**PE P-16:0_22:6**

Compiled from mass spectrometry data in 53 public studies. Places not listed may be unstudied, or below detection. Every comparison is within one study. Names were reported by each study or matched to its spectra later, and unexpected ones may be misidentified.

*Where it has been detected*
• liver (Mus musculus) [5 studies]
• blood plasma (Homo sapiens) [4 studies]
• brain (Mus musculus) [3 studies]
• blood plasma (Mus musculus) [3 studies]
• iPSC-derived microglia (Homo sapiens) [2 studies]
• heart (Mus musculus) [2 studies]
• feces (Mus musculus) [2 studies]
• blood serum (Mus musculus) [2 studies]
• CD8+ T cells (Mus musculus) [2 studies]
• right ventricle (Ovis aries) [2 studies]
• blood plasma (Canis lupus familiaris) [1 study]
• skeletal muscle (Danio rerio) [1 study]
• dried blood spots (Homo sapiens) [1 study]
• blood serum (Homo sapiens) [1 study]
• breast milk (Homo sapiens) [1 study]
• subcutaneous adipose tissue (Homo sapiens) [1 study]
• visceral adipose tissue (Homo sapiens) [1 study]
• MDA-MB-231 cells (Homo sapiens) [1 study]
• A375 cells (Homo sapiens) [1 study]
• hippocampus (Homo sapiens) [1 study]
• umbilical cord blood plasma (Homo sapiens) [1 study]
• HCT116 spheroids (Homo sapiens) [1 study]
• HT-29 spheroids (Homo sapiens) [1 study]
• aortic valve (Homo sapiens) [1 study]
• U2OS cells (Homo sapiens) [1 study]
• MCF-7 cells (Homo sapiens) [1 study]
• T-47D cells (Homo sapiens) [1 study]
• A549 cells (Homo sapiens) [1 study]
• MIA PaCa-2 cells (Homo sapiens) [1 study]
• HAP1 cells (Homo sapiens) [1 study]
• HEK293 cells (Homo sapiens) [1 study]
• dorsolateral prefrontal cortex (Homo sapiens) [1 study]
• HT-1080 cells (Homo sapiens) [1 study]
• microglia (Homo sapiens) [1 study]
• adrenal gland (Mus musculus) [1 study]
• brown adipose tissue (Mus musculus) [1 study]
• ear skin (Mus musculus) [1 study]
• eye (Mus musculus) [1 study]
• kidney (Mus musculus) [1 study]
• skeletal muscle (Mus musculus) [1 study]
• small intestine (Mus musculus) [1 study]
• testis (Mus musculus) [1 study]
• white adipose tissue (Mus musculus) [1 study]
• bone marrow-derived macrophages (Mus musculus) [1 study]
• embryonic fibroblasts (Mus musculus) [1 study]
• inguinal adipose tissue (Mus musculus) [1 study]
• perigonadal adipose tissue (Mus musculus) [1 study]
• lung (Mus musculus) [1 study]
• heart ventricle (Mus musculus) [1 study]
• liver tumor (Mus musculus) [1 study]
• mPDAC1 cells (Mus musculus) [1 study]
• pancreatic tumor cancer cells (Mus musculus) [1 study]
• pancreatic cancer cells (Mus musculus) [1 study]
• microglia (Mus musculus) [1 study]
• cortex (Mus musculus) [1 study]
• spleen (Myotis lucifugus) [1 study]
• spleen (Myotis lucifugus with Pseudogymnoascus destructans) [1 study]
• white adipose tissue (Myotis lucifugus) [1 study]

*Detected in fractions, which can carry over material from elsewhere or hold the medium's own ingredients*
• skeletal muscle, mitochondria (Homo sapiens) [1 study]
• heart, mitochondria (Mus musculus) [1 study]
• blood plasma, lipoprotein fractions (Mus musculus) [1 study]
• kidney cortex, mitochondria (Rattus norvegicus) [1 study]

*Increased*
• prednisolone (3 days) vs before treatment, in blood plasma of fasted adult Beagle dogs in the prednisolone study: 1.7× (n=8)
• alkylglycerol diet vs standard chow, in dilated cardiomyopathy, in blood plasma of 26-week-old female mice: 2.2× (n=7)
• alkylglycerol diet vs standard chow, in non-transgenic mice, in blood plasma of 26-week-old female mice: 1.7× (n=11)
• alkylglycerol diet vs standard chow, in dilated cardiomyopathy, in blood plasma of 26-week-old male mice: 2.1× (n=8)
• acetylated LDL preload vs untreated, in bone marrow-derived macrophages from male C57BL/6J mice: 1.6× (n=4)
• TLR3 ligand (48 h) vs untreated, in bone marrow-derived macrophages from male C57BL/6J mice: 2.1× (n=4)
• TLR4 ligand (48 h) vs untreated, in bone marrow-derived macrophages from male C57BL/6J mice: 1.5× (n=4)
• TLR7 ligand (48 h) vs untreated, in bone marrow-derived macrophages from male C57BL/6J mice: 1.7× (n=4)
• TLR3 ligand (48 h) vs no ligand, both preloaded with acetylated LDL, in bone marrow-derived macrophages from male C57BL/6J mice: 1.6× (n=4)
• TLR3 ligand (24 h) vs untreated, in bone marrow-derived macrophages differentiated in culture from C57BL/6J mice: 1.6× (n=4)
• TLR7 ligand (48 h) vs untreated, in bone marrow-derived macrophages differentiated in culture from C57BL/6J mice: 1.7× (n=4)
• TLR3 ligand (48 h) vs untreated, wild type, in bone marrow-derived macrophages from C57BL/6J mice: 1.8× (n=3)
• TLR4 ligand (48 h) vs untreated, wild type, in bone marrow-derived macrophages from C57BL/6J mice: 1.8× (n=4)
• TLR3 ligand (48 h) vs untreated, TRIF knockout, in bone marrow-derived macrophages from C57BL/6J mice: 1.6× (n=4)
• TLR3 ligand (48 h) vs untreated, in bone marrow-derived macrophages from C57BL/6J mice: 1.8× (n=4)
• TLR4 ligand (48 h) vs untreated, in bone marrow-derived macrophages from C57BL/6J mice: 1.7× (n=4)
• TLR7 ligand (48 h) vs untreated, in bone marrow-derived macrophages from C57BL/6J mice: 1.8× (n=4)
• TLR4 ligand (48 h) vs untreated, in MyD88 knockout, in bone marrow-derived macrophages from C57BL/6J mice: 1.7× (n=4)
• interferon-beta vs untreated, in bone marrow-derived macrophages from C57BL/6J mice, wild-type: 1.7× (n=4)
• interferon-gamma vs untreated, in bone marrow-derived macrophages from C57BL/6J mice, wild-type: 1.7× (n=4)
• TLR3 ligand vs untreated, in bone marrow-derived macrophages from C57BL/6J mice, wild-type: 2× (n=4)
• TLR4 ligand vs untreated, in bone marrow-derived macrophages from C57BL/6J mice, wild-type: 1.8× (n=4)
• TLR4 ligand plus interferon-gamma vs untreated, in bone marrow-derived macrophages from C57BL/6J mice, wild-type: 1.7× (n=4)
• high-cellulose purified diet with 1.9% inulin vs low-fiber purified diet, both with anti-PD-1, in feces of female C57BL/6J mice bearing subcutaneous tumors: 4.3× (n=6)
• alkylglycerol diet vs standard chow, in non-transgenic mice, in ventricles of 26-week-old female mice: 1.6× (n=11)
• alkylglycerol diet vs standard chow, in dilated cardiomyopathy, in ventricles of 26-week-old male mice: 1.6× (n=8)
• alkylglycerol diet vs standard chow, in non-transgenic mice, in ventricles of 26-week-old male mice: 1.7× (n=7)
• GBA1 knockout vs wild type, in human iPSC-derived microglia-like cells (iMG): 2.5× (n=3)
• GBA1 E326K variant vs wild type, in human iPSC-derived microglia-like cells (iMG): 2.3× (n=3)
• giredestrant (7 days) vs DMSO, in human MCF-7 breast cancer cells: 2.9× (n=4)
• giredestrant (14 days) vs DMSO, in human MCF-7 breast cancer cells: 2.8× (n=4)
• giredestrant (1 nM, 7 days) vs DMSO, in human MCF-7 breast cancer cells: 3.5× (n=4)
• giredestrant plus palbociclib (7 days) vs DMSO, in human MCF-7 breast cancer cells: 3.5× (n=4)

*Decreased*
• full-length NRF2 vs luciferase construct, both with doxycycline, in human A549 lung cancer cells with doxycycline-inducible NRF2 shRNA and rescue construct: 1.7× (n=4)
• TLR4 ligand (48 h) vs no ligand, both preloaded with acetylated LDL, in bone marrow-derived macrophages from male C57BL/6J mice: 1.7× (n=4)
• 3 months after delivery vs at delivery, in breast milk of lactating women: 2.5× (n=44)